== Staphylococcus aureus SAOUHSC_02830, D-lactate dehydrogenase ==

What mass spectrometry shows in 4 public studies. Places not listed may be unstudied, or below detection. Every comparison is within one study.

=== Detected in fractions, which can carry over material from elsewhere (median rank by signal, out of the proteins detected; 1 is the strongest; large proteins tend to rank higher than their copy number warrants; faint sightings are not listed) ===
* cultured cells, culture medium; no. 140 of 800 (1 study)
* cultured cells, cell surface; no. 170 of 750 (1 study)

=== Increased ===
* ciprofloxacin-resistant Staphylococcus aureus (strain NCTC 8325 background); A549 cell infection environment vs TSB medium: 9.3x (n=3)
* ciprofloxacin-sensitive Staphylococcus aureus (strain NCTC 8325 background); A549 cell infection environment vs TSB medium: 1.9x (n=3)
* Staphylococcus aureus NCTC 8325 cultures in exponential growth phase; 3.13 µM I16 vs DMSO, exponential phase: 2.5x (n=3)
* Staphylococcus aureus NCTC 8325 cultures in stationary growth phase; 0.39 µM I16 vs DMSO, stationary phase: 1.6x (n=3)
* Staphylococcus aureus NCTC 8325 cultures in stationary growth phase; 3.13 µM I16 vs DMSO, stationary phase: 1.9x (n=3)

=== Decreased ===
* Staphylococcus aureus USA300 JE2 strains grown in Mueller-Hinton broth; monensin-resistant mutant 1 vs susceptible parent strain: 1.4x (n=2)
* Staphylococcus aureus USA300 JE2 strains grown in Mueller-Hinton broth; monensin-resistant mutant 4 vs susceptible parent strain: 2.4x (n=2)